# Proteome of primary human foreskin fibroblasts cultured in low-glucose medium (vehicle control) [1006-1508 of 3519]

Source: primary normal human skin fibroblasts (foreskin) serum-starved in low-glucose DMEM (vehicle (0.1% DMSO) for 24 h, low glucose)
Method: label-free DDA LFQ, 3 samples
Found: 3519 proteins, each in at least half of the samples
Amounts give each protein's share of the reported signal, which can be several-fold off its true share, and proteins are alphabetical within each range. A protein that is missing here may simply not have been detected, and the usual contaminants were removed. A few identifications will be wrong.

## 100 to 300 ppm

ACAA2
ACOT9
ACSL4
ADAR
AIFM1
AP1M1
AP3M1
API5
ARL1
ARL3
ATP2B1
ATP5MG
ATP5PD
ATXN10
BCLAF1
BLVRA
BTF3
BUB3
CBX3
CCDC47
CD63
CDC5L
CDV3
CEMIP
CLIP1
CLTB
CNBP
CNOT1
CNP
COPS6
COPS7A
CPSF6
CRK
CRYZ
CSNK2A1/CSNK2A3
CTBP2
CXCL12
CYB5A
CYB5B
DAZAP1
DDAH1
DHRS4
DHX30
DIAPH1
DLAT
DNAJA1
DNAJB11
DST
DTYMK
DYNC1I2
DYNLRB1/DYNLRB2
ECE1
ECI2
EDC4
EHD4
EIF2A
EIF3H
EIF4B
EIF4E
ELOVL1
EMD
ENAH
ENG
EWSR1
FABP5
FADS2
FAP
FARSA
FBLIM1
FBLN2
FBN1
FKBP2
FKBP3
FKBP4
FXR1
GBP1
GET3
GGH
GMPS
GNAS
GOLGA3
GREM1
GSTK1
GSTM2
GTF2I
HGS
HMGA1
HNRNPAB
HPRT1
IARS2
IDH3A
IFI16
ILVBL
INF2
IPO9
KPNA6/KPNA5
LAMB2
LAMC1
LONP1
LSS
LUC7L2
MAGOHB
MAP2K2
MCM2
MCM7
MCTS1
METAP1
MGST3
MOGS
MYL1/MYL3
MYO18A
MYO1D
NCLN
NDRG1
NDUFA9
NDUFS3
NDUFV1
NOP56
NOP58
NRDC
NSFL1C
NUP205
NUP62
OCIAD1
P3H3
PABPC4
PAFAH1B2
PALM2AKAP2
PARP4
PBXIP1
PCYT1A
PDCD6
PDHA1
PDIA5
PDLIM4
PEPD
PFAS
PITPNB
PLOD2
POGLUT3
PPME1
PPP1CB
PRAF2
PREP
PRKACA
PRKAR2A
PRPF6
PSMB4
PSMD9
PSMF1
PYCARD
PYGL
RAB1B
RANBP2
RECK
REEP5
REXO2
RO60
RSU1
S100A16
SAE1
SCARB2
SEC61B
SEC61G
SEC63
SELENBP1
SF3A3
SFXN1
SH3GL1
SKP1
SLC16A3
SLC1A5
SLC25A1
SLC25A11
SLC25A24
SMC1A
SNRNP70
SNTB2
SNU13
SNX2
SNX3
SNX6
SPCS2
SQOR
SRP14
SRP54
SRP72
SRPRA
SRRT
SSBP1
SSR1
SSRP1
SUCLA2
SUCLG1
SUCLG2
SUPT16H
TBCD
TFG
TIMP1
TMEM109
TMX1
TMX3
TOP2B
TRAM1
TRAP1
TRIP6
TXNDC17
UBA2
UBE2I
UFM1
UROD
VAMP3
VPS29
WNT5A
XPNPEP1
XPOT
YKT6
ZMPSTE24

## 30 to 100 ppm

AAAS
ABCD3
ABCF1
ABHD14B
ABI1
ABRACL
ACAA1
ACIN1
ACTL6A
ADD3
ADI1
AHCYL1
AIMP2
AIP
AK2
AK3
AKR7A2
ALDH1B1
AMPD2
ANP32E
APEH
ARF6
ARHGAP18
ARHGEF1
ARPC1A
ATP13A1
ATP5F1D
ATP5ME
ATP5PF
ATP6V0D1
ATP6V1C1
BAG3
BAX
BCAT1
BGN
BZW2
C11orf68
CAB39
CAP2
CAPRIN1
CARHSP1
CDH2
CDIPT
CHCHD3
CLDN11
CNPY2
CNTNAP1
COPS5
COX6B1
COX6C
CPT1A
CTBP1
CTHRC1
CTSZ
CUTA
CYB5R1
CYP51A1
DAB2
DCTN3
DDAH2
DDX19A/DDX19B
DDX23
DDX46
DGKA
DIABLO
DKC1
DKK1
DNAJA2
DOCK7
DPY30
DSP
DUT
DYNC1LI2
DYNLT1
ECH1
ECI1
EFHD2
EIF1
EIF2AK2
EIF4A2
EMC1
ERAP1
ERLIN1
ESYT2
FAF2
FAH
FARP1
FBLN1
FDPS
FEN1
FKBP8
FLOT1
FSTL1
GALNT2
GATD3
GBA1
GCLM
GFUS
GLB1
GLOD4
GMFB
GMPPA
GMPPB
GNS
GORASP2
GRN
GRPEL1
GSDMD
GSDME
GSS
GYG1
H3BN98 – 40S ribosomal protein S15a
H6PD
HACD3
HCFC1
HDAC2
HEBP1
HLA-B
HM13
HMGCL
HNRNPH2
IFIT5
ITGA3
ITGA6
JPT1
LAMB1
LAMP2
LMCD1
LMF2
LMOD1
LRRFIP1
LTBP2
LXN
MAP2K3
MAP4K4/TNIK
MAPK3
MAT2B
MBNL1
MBOAT7
MCM4
ME1
MEAK7
MESD
MLEC
MMS19
MOV10
MRE11
MRPL12
MTA2
MTDH
MTHFD1L
MYG1
MYH14
NCBP1
NDUFA4
NDUFA8
NDUFS2
NEDD8-MDP1
NEK9
NPLOC4
NPTN
NRAS
NSUN2
NUDT5
NUP133
NUP155
NUP160
NXN
OCC1
OPA1
OSBP
OXCT1
PACSIN2
PAPSS1
PDAP1
PDCD4
PDCD5
PDLIM2
PFDN2
PFDN5
PFKM
PFN2
PGM2
PIGS
PLAA
PLAUR
PLCB3
PLD3
PMM2
POR
PPFIBP1
PPL
PPP2R2A
PPP2R5D
PRMT5
PSPC1
PTMS
PTPA
PTPN11
PXDN
PYCR1
RAB18
RAB21
RAB34
RAB3B
RAB3GAP2
RAB8A
RAD50
RALB
RBBP7
RBM25
RBM39
RBPMS
RCC1
RFTN1
RIC8A
ROCK2
RPL29
RPL37A
RPS29
RPS6KA3
RTN3
SACM1L
SAFB
SDF4
SDHB
SEC23IP
SEC24A
SERPINB1
SF1
SKIC8
SLC12A4
SLIRP
SLIT2
SMC3
SNRPA
SNRPA1
SNRPF
SNRPG/SNRPGP15
SOD2
SPCS3
SPTLC1
STAM
STAT2
STAT6
STAU1
STING1
STOM
STT3B
STXBP3
SWAP70
TBL2
THOP1
TIAL1
TIMM44
TJP1
TLN2
TM9SF2
TM9SF3
TMEM119
TMEM33
TMTC3
TOP1
TOR1AIP1
TP53BP1
TP53I3
TPBG
TRA2B
TRIO
TSPO
TTLL12
TXLNA
TXNDC12
UBE2D3/UBE2D2
UBE2K
UBXN1
UCHL3
UNC45A
USP7
VKORC1
VPS4B
VTA1
WASHC5
XPO7
YBX3